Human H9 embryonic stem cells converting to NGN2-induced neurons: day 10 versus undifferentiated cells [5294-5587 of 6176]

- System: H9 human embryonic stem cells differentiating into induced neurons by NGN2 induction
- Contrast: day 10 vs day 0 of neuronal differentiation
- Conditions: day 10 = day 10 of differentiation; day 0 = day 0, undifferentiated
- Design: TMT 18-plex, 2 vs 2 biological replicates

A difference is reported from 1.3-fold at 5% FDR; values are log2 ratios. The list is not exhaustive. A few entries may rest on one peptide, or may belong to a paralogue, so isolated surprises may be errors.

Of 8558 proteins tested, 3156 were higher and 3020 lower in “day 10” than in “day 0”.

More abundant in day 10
F-box/WD repeat-containing protein 9 (FBXW9) [Q5XUX1]: +0.6, 2/2 agree; Superkiller complex protein 2 (SKIC2) [Q15477]: +0.6, 2/2 agree; Serine/threonine-protein kinase WNK4 (WNK4) [Q96J92]: +0.6, 2/2 agree; 3'-5' RNA nuclease TATDN2 (TATDN2) [Q93075]: +0.6, 2/2 agree; E3 ubiquitin-protein ligase makorin-1 (MKRN1) [Q9UHC7]: +0.6, 2/2 agree; mRNA-decapping enzyme 1A (DCP1A) [Q9NPI6]: +0.6, 2/2 agree; Mediator of RNA polymerase II transcription subunit 8 (MED8) [Q96G25]: +0.6, 2/2 agree; Protein shisa-2 homolog (SHISA2) [Q6UWI4]: +0.6, 2/2 agree; Ubiquitin carboxyl-terminal hydrolase isozyme L3 (UCHL3) [P15374]: +0.6, 2/2 agree; SLAIN motif-containing protein 2 (SLAIN2) [Q9P270]: +0.6, 2/2 agree; Phosphatidylinositol-binding clathrin assembly protein (PICALM) [Q13492]: +0.6, 2/2 agree; Phosphatidylinositol-3,5-bisphosphate 3-phosphatase MTMR4 (MTMR4) [Q9NYA4]: +0.6, 2/2 agree; Selenoprotein M (SELENOM) [Q8WWX9]: +0.6, 2/2 agree; Ubiquitin-conjugating enzyme E2 R2 (UBE2R2) [Q712K3]: +0.6, 2/2 agree; Vacuolar protein sorting-associated protein 54 (VPS54) [Q9P1Q0]: +0.6, 2/2 agree; Ras-related protein Rab-23 (RAB23) [Q9ULC3]: +0.6, 2/2 agree; Zinc finger protein 90 homolog (ZFP90) [Q8TF47]: +0.6, 2/2 agree; Kinase D-interacting substrate of 220 kDa (KIDINS220) [Q9ULH0]: +0.6, 2/2 agree; Ankyrin repeat domain-containing protein 13C (ANKRD13C) [Q8N6S4]: +0.6, 2/2 agree.
Adhesion G protein-coupled receptor L2 (ADGRL2) [O95490]: +0.6, 2/2 agree; Exopolyphosphatase PRUNE1 (PRUNE1) [Q86TP1]: +0.6, 2/2 agree; Plexin-D1 (PLXND1) [Q9Y4D7]: +0.6, 2/2 agree; Glutathione S-transferase omega-1 (GSTO1) [P78417]: +0.6, 2/2 agree; Bcl2-associated agonist of cell death (BAD) [Q92934]: +0.6, 2/2 agree; Cytochrome c oxidase subunit 5B, mitochondrial (COX5B) [P10606]: +0.6, 2/2 agree; AP-4 complex subunit mu-1 (AP4M1) [O00189]: +0.6, 2/2 agree; RCC1 domain-containing protein 1 (RCCD1) [A6NED2]: +0.6, 2/2 agree; Transducin-like enhancer protein 1 (TLE1) [Q04724]: +0.6, 2/2 agree; Serine/threonine-protein phosphatase 4 regulatory subunit 1 (PPP4R1) [Q8TF05]: +0.6, 2/2 agree; YTH domain-containing family protein 2 (YTHDF2) [Q9Y5A9]: +0.6, 2/2 agree; V-type proton ATPase catalytic subunit A (ATP6V1A) [P38606]: +0.6, 2/2 agree; E3 ubiquitin-protein ligase MGRN1 (MGRN1) [O60291]: +0.6, 2/2 agree; Helicase ARIP4 (RAD54L2) [Q9Y4B4]: +0.6, 2/2 agree; Kinesin-like protein KIF13A (KIF13A) [Q9H1H9]: +0.6, 2/2 agree; ATP synthase F(0) complex subunit 8 (MT-ATP8) [P03928]: +0.6, 2/2 agree; Ribose-5-phosphate isomerase (RPIA) [P49247]: +0.6, 2/2 agree; TGF-beta-activated kinase 1 and MAP3K7-binding protein 2 (TAB2) [Q9NYJ8]: +0.6, 2/2 agree; UDP-sugar transporter protein SLC35A5 (SLC35A5) [Q9BS91]: +0.6, 2/2 agree.
Optic atrophy 3 protein (OPA3) [Q9H6K4]: +0.6, 2/2 agree; CTD nuclear envelope phosphatase 1 (CTDNEP1) [O95476]: +0.6, 2/2 agree; Tripartite motif-containing protein 44 (TRIM44) [Q96DX7]: +0.6, 2/2 agree; Serine/threonine-protein kinase SIK2 (SIK2) [Q9H0K1]: +0.6, 2/2 agree; SID1 transmembrane family member 2 (SIDT2) [Q8NBJ9]: +0.6, 2/2 agree; Shootin-1 (SHTN1) [A0MZ66]: +0.6, 2/2 agree; Ribosomal protein S6 kinase alpha-3 (RPS6KA3) [P51812]: +0.5, 2/2 agree; Kinesin-like protein KIF3A (KIF3A) [Q9Y496]: +0.5, 2/2 agree; GPI-anchor transamidase component PIGT (PIGT) [Q969N2]: +0.5, 2/2 agree; Septin-9 (SEPTIN9) [Q9UHD8]: +0.5, 2/2 agree; SLC35A4 upstream open reading frame protein (SLC35A4) [L0R6Q1]: +0.5, 2/2 agree; Protein C1orf43 (C1orf43) [Q9BWL3]: +0.5, 2/2 agree; ADP-ribose glycohydrolase OARD1 (OARD1) [Q9Y530]: +0.5, 2/2 agree; Phosphatidylinositol-3,5-bisphosphate 3-phosphatase MTMR2 (MTMR2) [Q13614]: +0.5, 2/2 agree; Adenylate kinase 2, mitochondrial (AK2) [P54819]: +0.5, 2/2 agree; GTP:AMP phosphotransferase AK3, mitochondrial (AK3) [Q9UIJ7]: +0.5, 2/2 agree; Protein disulfide isomerase CRELD2 (CRELD2) [Q6UXH1]: +0.5, 2/2 agree; Inhibitor of growth protein 4 (ING4) [Q9UNL4]: +0.5, 2/2 agree; STAGA complex 65 subunit gamma (SUPT7L) [O94864]: +0.5, 2/2 agree.
Intraflagellar transport-associated protein (IFTAP) [Q86VG3]: +0.5, 2/2 agree; ADP-ribosylation factor GTPase-activating protein 3 (ARFGAP3) [Q9NP61]: +0.5, 2/2 agree; ATP synthase peripheral stalk subunit OSCP, mitochondrial (ATP5PO) [P48047]: +0.5, 2/2 agree; Alpha-2,8-sialyltransferase 8E (ST8SIA5) [O15466]: +0.5, 2/2 agree; Plasma membrane calcium-transporting ATPase 4 (ATP2B4) [P23634]: +0.5, 2/2 agree; Zinc finger protein 627 (ZNF627) [Q7L945]: +0.5, 2/2 agree; Ubinuclein-1 (UBN1) [Q9NPG3]: +0.5, 2/2 agree; COMM domain-containing protein 10 (COMMD10) [Q9Y6G5]: +0.5, 2/2 agree; Vacuolar protein sorting-associated protein 35 (VPS35) [Q96QK1]: +0.5, 2/2 agree; Pre-B-cell leukemia transcription factor 3 (PBX3) [P40426]: +0.5, 2/2 agree; Long-chain fatty acid transport protein 4 (SLC27A4) [Q6P1M0]: +0.5, 2/2 agree; Golgi pH regulator B (GPR89B) [P0CG08]: +0.5, 2/2 agree; Guanine nucleotide exchange factor C9orf72 (C9orf72) [Q96LT7]: +0.5, 2/2 agree; Serine/threonine-protein kinase tousled-like 2 (TLK2) [Q86UE8]: +0.5, 2/2 agree; Sorbin and SH3 domain-containing protein 1 (SORBS1) [Q9BX66]: +0.5, 2/2 agree; Peroxisomal 2,4-dienoyl-CoA reductase [(3E)-enoyl-CoA-producing] (DECR2) [Q9NUI1]: +0.5, 2/2 agree; Zinc finger protein 654 (ZNF654) [Q8IZM8]: +0.5, 2/2 agree; Tubulin beta-2B chain (TUBB2B) [Q9BVA1]: +0.5, 2/2 agree; Inorganic pyrophosphatase 2, mitochondrial (PPA2) [Q9H2U2]: +0.5, 2/2 agree.
RCC1 and BTB domain-containing protein 1 (RCBTB1) [Q8NDN9]: +0.5, 2/2 agree; TBC1 domain family member 9B (TBC1D9B) [Q66K14]: +0.5, 2/2 agree; MICAL-like protein 1 (MICALL1) [Q8N3F8]: +0.5, 2/2 agree; Pericentrin (PCNT) [O95613]: +0.5, 2/2 agree; Syntaxin-8 (STX8) [Q9UNK0]: +0.5, 2/2 agree; tRNA selenocysteine 1-associated protein 1 (TRNAU1AP) [Q9NX07]: +0.5, 2/2 agree; Catenin delta-1 (CTNND1) [O60716]: +0.5, 2/2 agree; WW domain-binding protein 2 (WBP2) [Q969T9]: +0.5, 2/2 agree; Craniofacial development protein 1 (CFDP1) [Q9UEE9]: +0.5, 2/2 agree; CGG triplet repeat-binding protein 1 (CGGBP1) [Q9UFW8]: +0.5, 2/2 agree; Sigma non-opioid intracellular receptor 1 (SIGMAR1) [Q99720]: +0.5, 2/2 agree; Intraflagellar transport protein 88 homolog (IFT88) [Q13099]: +0.5, 2/2 agree; CREB-regulated transcription coactivator 2 (CRTC2) [Q53ET0]: +0.5, 2/2 agree; Isoform of Q8WYQ9, Zinc finger CCHC domain-containing protein 14 (ZCCHC14) [A0A590UJW6]: +0.5, 2/2 agree; Tubulin beta chain (TUBB) [P07437]: +0.5, 2/2 agree; Ras-related protein Rab-3C (RAB3C) [Q96E17]: +0.5, 2/2 agree; Cytochrome c (CYCS) [P99999]: +0.5, 2/2 agree; Golgin subfamily A member 7 (GOLGA7) [Q7Z5G4]: +0.5, 2/2 agree; WAS/WASL-interacting protein family member 2 (WIPF2) [Q8TF74]: +0.5, 2/2 agree.
Mitochondrial import receptor subunit TOM22 homolog (TOMM22) [Q9NS69]: +0.5, 2/2 agree; Fas apoptotic inhibitory molecule 1 (FAIM) [Q9NVQ4]: +0.5, 2/2 agree; Histone PARylation factor 1 (HPF1) [Q9NWY4]: +0.5, 2/2 agree; Engulfment and cell motility protein 1 (ELMO1) [Q92556]: +0.5, 2/2 agree; Insulin-like growth factor 2 mRNA-binding protein 1 (IGF2BP1) [Q9NZI8]: +0.5, 2/2 agree; Transcriptional adapter 2-beta (TADA2B) [Q86TJ2]: +0.5, 2/2 agree; Protein transport protein Sec24C (SEC24C) [P53992]: +0.5, 2/2 agree; Breakpoint cluster region protein (BCR) [P11274]: +0.5, 2/2 agree; Exocyst complex component 1 (EXOC1) [Q9NV70]: +0.5, 2/2 agree; Ubiquitin carboxyl-terminal hydrolase 46 (USP46) [P62068]: +0.5, 2/2 agree; Zinc finger protein 777 (ZNF777) [Q9ULD5]: +0.5, 2/2 agree; Spindlin-2B (SPIN2B) [Q9BPZ2]: +0.5, 2/2 agree; Ran-binding protein 9 (RANBP9) [Q96S59]: +0.5, 2/2 agree; Biogenesis of lysosome-related organelles complex 1 subunit 4 (BLOC1S4) [Q9NUP1]: +0.5, 2/2 agree; Synaptotagmin-like protein 1 (SYTL1) [Q8IYJ3]: +0.5, 2/2 agree; Sorting nexin-12 (SNX12) [Q9UMY4]: +0.5, 2/2 agree; Dipeptidyl peptidase 8 (DPP8) [Q6V1X1]: +0.5, 2/2 agree; Striatin-3 (STRN3) [Q13033]: +0.5, 2/2 agree; Mitochondrial glutamate carrier 1 (SLC25A22) [Q9H936]: +0.5, 2/2 agree.
BLOC-2 complex member HPS5 (HPS5) [Q9UPZ3]: +0.5, 2/2 agree; Calcineurin subunit B type 1 (PPP3R1) [P63098]: +0.5, 2/2 agree; Vacuolar protein sorting-associated protein 33B (VPS33B) [Q9H267]: +0.5, 2/2 agree; Armadillo-like helical domain-containing protein 3 (ARMH3) [Q5T2E6]: +0.5, 2/2 agree; MAP/microtubule affinity-regulating kinase 3 (MARK3) [P27448]: +0.5, 2/2 agree; Elongin-C (ELOC) [Q15369]: +0.5, 2/2 agree; SUMO-activating enzyme subunit 2 (UBA2) [Q9UBT2]: +0.5, 2/2 agree; Tubulin polyglutamylase complex subunit 1 (TPGS1) [Q6ZTW0]: +0.5, 2/2 agree; Protein bicaudal C homolog 1 (BICC1) [Q9H694]: +0.5, 2/2 agree; Mitochondrial pyruvate carrier 1 (MPC1) [Q9Y5U8]: +0.5, 2/2 agree; Pseudouridylate synthase TRUB1 (TRUB1) [Q8WWH5]: +0.5, 2/2 agree; Ras-related protein Rab-7L1 (RAB29) [O14966]: +0.5, 2/2 agree; Mitochondrial dynamics protein MIEF1 (MIEF1) [Q9NQG6]: +0.5, 2/2 agree; Acetyl-coenzyme A transporter 1 (SLC33A1) [O00400]: +0.5, 2/2 agree; Coatomer subunit epsilon (COPE) [O14579]: +0.5, 2/2 agree; Dehydrogenase/reductase SDR family member 6 (BDH2) [Q9BUT1]: +0.5, 2/2 agree; 2-amino-3-ketobutyrate coenzyme A ligase, mitochondrial (GCAT) [O75600]: +0.5, 2/2 agree; Alpha-adducin (ADD1) [P35611]: +0.5, 2/2 agree; U6 snRNA-associated Sm-like protein LSm2 (LSM2) [Q9Y333]: +0.5, 2/2 agree.
Protein transport protein Sec31A (SEC31A) [O94979]: +0.5, 2/2 agree; Erbin (ERBIN) [Q96RT1]: +0.5, 2/2 agree; FYVE, RhoGEF and PH domain-containing protein 6 (FGD6) [Q6ZV73]: +0.5, 2/2 agree; Alpha-synuclein (SNCA) [P37840]: +0.5, 2/2 agree; Probable RNA-binding protein 18 (RBM18) [Q96H35]: +0.5, 2/2 agree; Proteasomal ATPase-associated factor 1 (PAAF1) [Q9BRP4]: +0.5, 2/2 agree; Zinc finger FYVE domain-containing protein 9 (ZFYVE9) [O95405]: +0.5, 2/2 agree; Mitogen-activated protein kinase kinase kinase 11 (MAP3K11) [Q16584]: +0.5, 2/2 agree; Huntingtin-interacting protein 1 (HIP1) [O00291]: +0.5, 2/2 agree; Constitutive coactivator of peroxisome proliferator-activated receptor gamma (FAM120B) [Q96EK7]: +0.5, 2/2 agree; E3 ubiquitin-protein ligase MIB1 (MIB1) [Q86YT6]: +0.5, 2/2 agree; Galectin-8 (LGALS8) [O00214]: +0.5, 2/2 agree; TNFAIP3-interacting protein 1 (TNIP1) [Q15025]: +0.5, 2/2 agree; Mitotic-spindle organizing protein 2B (MZT2B) [Q6NZ67]: +0.5, 2/2 agree.

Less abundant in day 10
Rho guanine nucleotide exchange factor TIAM1 (TIAM1) [Q13009]: -0.5, 2/2 agree; 6-phosphofructo-2-kinase/fructose-2,6-bisphosphatase 2 (PFKFB2) [O60825]: -0.5, 2/2 agree; Uridine-cytidine kinase 1 (UCK1) [Q9HA47]: -0.5, 2/2 agree; Asparagine synthetase [glutamine-hydrolyzing] (ASNS) [P08243]: -0.5, 2/2 agree; Centrin-3 (CETN3) [O15182]: -0.5, 2/2 agree; DEP domain-containing protein 7 (DEPDC7) [Q96QD5]: -0.5, 2/2 agree; Ribonucleoside-diphosphate reductase subunit M2 (RRM2) [P31350]: -0.5, 2/2 agree; Mitochondrial inner membrane protein OXA1L (OXA1L) [Q15070]: -0.5, 2/2 agree; Ankyrin repeat domain-containing protein 24 (ANKRD24) [Q8TF21]: -0.5, 2/2 agree; Midnolin (MIDN) [Q504T8]: -0.5, 2/2 agree; Cilia- and flagella-associated protein 97 (CFAP97) [Q9P2B7]: -0.5, 2/2 agree; Syntaxin-binding protein 4 (STXBP4) [Q6ZWJ1]: -0.5, 2/2 agree; Chromodomain-helicase-DNA-binding protein 1-like (CHD1L) [Q86WJ1]: -0.5, 2/2 agree; Histone-binding protein RBBP7 (RBBP7) [Q16576]: -0.5, 2/2 agree; Transmembrane and ubiquitin-like domain-containing protein 1 (TMUB1) [Q9BVT8]: -0.5, 2/2 agree; Arf-GAP with SH3 domain, ANK repeat and PH domain-containing protein 3 (ASAP3) [Q8TDY4]: -0.5, 2/2 agree; Activator of 90 kDa heat shock protein ATPase homolog 1 (AHSA1) [O95433]: -0.5, 2/2 agree; Ribonucleases P/MRP protein subunit POP1 (POP1) [Q99575]: -0.5, 2/2 agree; Cryptochrome-1 (CRY1) [Q16526]: -0.5, 2/2 agree; Paired amphipathic helix protein Sin3a (SIN3A) [Q96ST3]: -0.5, 2/2 agree; DNA replication complex GINS protein SLD5 (GINS4) [Q9BRT9]: -0.5, 2/2 agree; General transcription factor II-I repeat domain-containing protein 1 (GTF2IRD1) [Q9UHL9]: -0.5, 2/2 agree; Adenomatous polyposis coli protein (APC) [P25054]: -0.5, 2/2 agree; Chromatin-remodeling ATPase INO80 (INO80) [Q9ULG1]: -0.5, 2/2 agree.
Protein PRRC2A (PRRC2A) [P48634]: -0.5, 2/2 agree; U5 small nuclear ribonucleoprotein 40 kDa protein (SNRNP40) [Q96DI7]: -0.5, 2/2 agree; ADP-ribosylation factor-related protein 1 (ARFRP1) [Q13795]: -0.5, 2/2 agree; 116 kDa U5 small nuclear ribonucleoprotein component (EFTUD2) [Q15029]: -0.5, 2/2 agree; Transcription intermediary factor 1-beta (TRIM28) [Q13263]: -0.5, 2/2 agree; S1 RNA-binding domain-containing protein 1 (SRBD1) [Q8N5C6]: -0.5, 2/2 agree; Ras-related protein Rab-5A (RAB5A) [P20339]: -0.5, 2/2 agree; Large ribosomal subunit protein uL18m (MRPL18) [Q9H0U6]: -0.5, 2/2 agree; ARL14 effector protein (ARL14EP) [Q8N8R7]: -0.5, 2/2 agree; Serine/threonine-protein kinase D2 (PRKD2) [Q9BZL6]: -0.5, 2/2 agree; Endoplasmic reticulum chaperone BiP (HSPA5) [P11021]: -0.5, 2/2 agree; Large ribosomal subunit protein uL11m (MRPL11) [Q9Y3B7]: -0.5, 2/2 agree; Protein LTO1 homolog (LTO1) [Q8WV07]: -0.5, 2/2 agree; Arylsulfatase K (ARSK) [Q6UWY0]: -0.5, 2/2 agree; DNA-directed RNA polymerase III subunit RPC9 (CRCP) [O75575]: -0.5, 2/2 agree; E3 ubiquitin-protein ligase Hakai (CBLL1) [Q75N03]: -0.5, 2/2 agree; Matrix metalloproteinase-15 (MMP15) [P51511]: -0.5, 2/2 agree; Leucine-rich repeat-containing protein 45 (LRRC45) [Q96CN5]: -0.5, 2/2 agree; Zinc finger protein ZXDC (ZXDC) [Q2QGD7]: -0.5, 2/2 agree; Nuclear pore complex protein Nup88 (NUP88) [Q99567]: -0.5, 2/2 agree; E3 ubiquitin-protein ligase Arkadia (RNF111) [Q6ZNA4]: -0.5, 2/2 agree; WD repeat and FYVE domain-containing protein 1 (WDFY1) [Q8IWB7]: -0.5, 2/2 agree; Protein-lysine N-trimethyltransferase SMYD5 (SMYD5) [Q6GMV2]: -0.5, 2/2 agree; Putative ATP-dependent RNA helicase DHX57 (DHX57) [Q6P158]: -0.5, 2/2 agree.
Isoform of P78312, Protein FAM193A (FAM193A) [A0A1B0GVL4]: -0.5, 2/2 agree; Protein phosphatase 1G (PPM1G) [O15355]: -0.5, 2/2 agree; Probable ATP-dependent RNA helicase DHX35 (DHX35) [Q9H5Z1]: -0.5, 2/2 agree; Ubiquitin-related modifier 1 (URM1) [Q9BTM9]: -0.5, 2/2 agree; Cytoplasmic FMR1-interacting protein 1 (CYFIP1) [Q7L576]: -0.5, 2/2 agree; Bromo adjacent homology domain-containing 1 protein (BAHD1) [Q8TBE0]: -0.5, 2/2 agree; Ribulose-phosphate 3-epimerase (RPE) [Q96AT9]: -0.5, 2/2 agree; Exportin-4 (XPO4) [Q9C0E2]: -0.5, 2/2 agree; Delta-1-pyrroline-5-carboxylate synthase (ALDH18A1) [P54886]: -0.5, 2/2 agree; Large ribosomal subunit protein bL19m (MRPL19) [P49406]: -0.5, 2/2 agree; Mediator of RNA polymerase II transcription subunit 24 (MED24) [O75448]: -0.5, 2/2 agree; KH domain-containing, RNA-binding, signal transduction-associated protein 1 (KHDRBS1) [Q07666]: -0.5, 2/2 agree; Ubiquitin carboxyl-terminal hydrolase 8 (USP8) [P40818]: -0.5, 2/2 agree; Signal recognition particle 9 kDa protein (SRP9) [P49458]: -0.5, 2/2 agree; Arf-GAP domain and FG repeat-containing protein 1 (AGFG1) [P52594]: -0.5, 2/2 agree; Mitogen-activated protein kinase kinase kinase 20 (MAP3K20) [Q9NYL2]: -0.5, 2/2 agree; F-box only protein 46 (FBXO46) [Q6PJ61]: -0.5, 2/2 agree; Anaphase-promoting complex subunit 16 (ANAPC16) [Q96DE5]: -0.5, 2/2 agree; Cell cycle progression protein 1 (CCPG1) [Q9ULG6]: -0.5, 2/2 agree; Calmodulin-lysine N-methyltransferase (CAMKMT) [Q7Z624]: -0.5, 2/2 agree; Nardilysin (NRDC) [O43847]: -0.5, 2/2 agree; BTB/POZ domain-containing protein 10 (BTBD10) [Q9BSF8]: -0.5, 2/2 agree; Ataxin-7-like protein 3 (ATXN7L3) [Q14CW9]: -0.5, 2/2 agree; Golgi apparatus protein 1 (GLG1) [Q92896]: -0.5, 2/2 agree.
Zinc finger and BTB domain-containing protein 39 (ZBTB39) [O15060]: -0.5, 2/2 agree; E3 ubiquitin-protein ligase COP1 (COP1) [Q8NHY2]: -0.5, 2/2 agree; Transmembrane protein 115 (TMEM115) [Q12893]: -0.5, 2/2 agree; eIF5-mimic protein 2 (BZW1) [Q7L1Q6]: -0.5, 2/2 agree; Divergent protein kinase domain 1A (DIPK1A) [Q5T7M9]: -0.5, 2/2 agree; Protein virilizer homolog (VIRMA) [Q69YN4]: -0.5, 2/2 agree; WD repeat-containing protein 44 (WDR44) [Q5JSH3]: -0.5, 2/2 agree; Atlastin-2 (ATL2) [Q8NHH9]: -0.5, 2/2 agree; DNA-directed RNA polymerase III subunit RPC2 (POLR3B) [Q9NW08]: -0.5, 2/2 agree; FAD synthase (FLAD1) [Q8NFF5]: -0.5, 2/2 agree; Mitotic-spindle organizing protein 2A (MZT2A) [Q6P582]: -0.5, 2/2 agree; Thioredoxin domain-containing protein 12 (TXNDC12) [O95881]: -0.5, 2/2 agree; Elongator complex protein 3 (ELP3) [Q9H9T3]: -0.5, 2/2 agree; Ribosomal protein uL24-like (RPL26L1) [Q9UNX3]: -0.5, 2/2 agree; Zinc finger protein 131 (ZNF131) [P52739]: -0.5, 2/2 agree; Ribosomal protein S6 kinase alpha-6 (RPS6KA6) [Q9UK32]: -0.5, 2/2 agree; Large ribosomal subunit protein uL3m (MRPL3) [P09001]: -0.5, 2/2 agree; Serine/threonine-protein phosphatase 6 regulatory ankyrin repeat subunit A (ANKRD28) [O15084]: -0.5, 2/2 agree; Disks large homolog 5 (DLG5) [Q8TDM6]: -0.5, 2/2 agree; Glycogen phosphorylase, liver form (PYGL) [P06737]: -0.5, 2/2 agree; F-box/LRR-repeat protein 18 (FBXL18) [Q96ME1]: -0.5, 2/2 agree; Luc7-like protein 3 (LUC7L3) [O95232]: -0.5, 2/2 agree; Paraneoplastic antigen-like protein 6A (PNMA6A) [P0CW24]: -0.5, 2/2 agree; G patch domain and ankyrin repeat-containing protein 1 (GPANK1) [O95872]: -0.5, 2/2 agree.
Small ribosomal subunit protein bS16m (MRPS16) [Q9Y3D3]: -0.5, 2/2 agree; Interferon-related developmental regulator 1 (IFRD1) [O00458]: -0.5, 2/2 agree; Spliceosome-associated protein CWC27 homolog (CWC27) [Q6UX04]: -0.5, 2/2 agree; Zinc finger protein 592 (ZNF592) [Q92610]: -0.5, 2/2 agree; WD repeat and coiled-coil-containing protein (WDCP) [Q9H6R7]: -0.5, 2/2 agree; Intermembrane lipid transfer protein VPS13B (VPS13B) [Q7Z7G8]: -0.5, 2/2 agree; 45 kDa calcium-binding protein (SDF4) [Q9BRK5]: -0.5, 2/2 agree; Mitochondrial tRNA-specific 2-thiouridylase 1 (TRMU) [O75648]: -0.5, 2/2 agree; Sodium/potassium-transporting ATPase subunit alpha-1 (ATP1A1) [P05023]: -0.5, 2/2 agree; Choline kinase alpha (CHKA) [P35790]: -0.5, 2/2 agree; NAD(P)H oxidoreductase RTN4IP1, mitochondrial (RTN4IP1) [Q8WWV3]: -0.5, 2/2 agree; E3 ubiquitin-protein ligase ARIH2 (ARIH2) [O95376]: -0.5, 2/2 agree; Coiled-coil domain-containing protein 12 (CCDC12) [Q8WUD4]: -0.5, 2/2 agree; Translocating chain-associated membrane protein 2 (TRAM2) [Q15035]: -0.5, 2/2 agree; PR domain zinc finger protein 10 (PRDM10) [Q9NQV6]: -0.5, 2/2 agree; Magnesium-dependent phosphatase 1 (MDP1) [Q86V88]: -0.5, 2/2 agree; Histone-lysine N-methyltransferase 2A (KMT2A) [Q03164]: -0.5, 2/2 agree; Transcription initiation factor TFIID subunit 1 (TAF1) [P21675]: -0.5, 2/2 agree; A-kinase anchor protein 17A (AKAP17A) [Q02040]: -0.5, 2/2 agree; Histone H1.5 (H1-5) [P16401]: -0.5, 2/2 agree; WD40 repeat-containing protein SMU1 (SMU1) [Q2TAY7]: -0.5, 2/2 agree; Chromodomain-helicase-DNA-binding protein 5 (CHD5) [Q8TDI0]: -0.5, 2/2 agree; Stress-induced-phosphoprotein 1 (STIP1) [P31948]: -0.5, 2/2 agree; Anaphase-promoting complex subunit CDC26 (CDC26) [Q8NHZ8]: -0.5, 2/2 agree.
Phosphorylase b kinase regulatory subunit alpha, liver isoform (PHKA2) [P46019]: -0.5, 2/2 agree; 5-cytosine rRNA methyltransferase NSUN4 (NSUN4) [Q96CB9]: -0.5, 2/2 agree; Protein fantom (RPGRIP1L) [Q68CZ1]: -0.5, 2/2 agree; Recombining binding protein suppressor of hairless (RBPJ) [Q06330]: -0.5, 2/2 agree; Calcium load-activated calcium channel (TMCO1) [Q9UM00]: -0.5, 2/2 agree; HAUS augmin-like complex subunit 5 (HAUS5) [O94927]: -0.5, 2/2 agree; Bystin (BYSL) [Q13895]: -0.5, 2/2 agree; ADP-ribosylation factor-binding protein GGA2 (GGA2) [Q9UJY4]: -0.5, 2/2 agree; RNA-binding protein FXR1 (FXR1) [P51114]: -0.5, 2/2 agree; Leucine-rich repeat and immunoglobulin-like domain-containing nogo receptor-interacting protein 1 (LINGO1) [Q96FE5]: -0.5, 2/2 agree; RuvB-like 1 (RUVBL1) [Q9Y265]: -0.5, 2/2 agree; Ribonuclease P protein subunit p14 (RPP14) [O95059]: -0.5, 2/2 agree; CTD small phosphatase-like protein 2 (CTDSPL2) [Q05D32]: -0.5, 2/2 agree; Elongation factor G, mitochondrial (GFM1) [Q96RP9]: -0.5, 2/2 agree; Acetoacetyl-CoA synthetase (AACS) [Q86V21]: -0.5, 2/2 agree; Fanconi anemia group A protein (FANCA) [O15360]: -0.5, 2/2 agree; Zinc finger protein 430 (ZNF430) [Q9H8G1]: -0.5, 2/2 agree; RNA-binding protein 15 (RBM15) [Q96T37]: -0.5, 2/2 agree; Cleavage stimulation factor subunit 1 (CSTF1) [Q05048]: -0.5, 2/2 agree; Large ribosomal subunit protein mL63 (MRPL57) [Q9BQC6]: -0.5, 2/2 agree; Pre-mRNA-processing factor 6 (PRPF6) [O94906]: -0.5, 2/2 agree; Serine/threonine-protein kinase ULK4 (ULK4) [Q96C45]: -0.5, 2/2 agree; Cysteine-rich protein 2-binding protein (KAT14) [Q9H8E8]: -0.5, 2/2 agree; RING-type E3 ubiquitin-protein ligase PPIL2 (PPIL2) [Q13356]: -0.5, 2/2 agree.
YTH domain-containing family protein 1 (YTHDF1) [Q9BYJ9]: -0.5, 2/2 agree; U5 small nuclear ribonucleoprotein 200 kDa helicase (SNRNP200) [O75643]: -0.5, 2/2 agree; Ubiquitin conjugation factor E4 B (UBE4B) [O95155]: -0.5, 2/2 agree.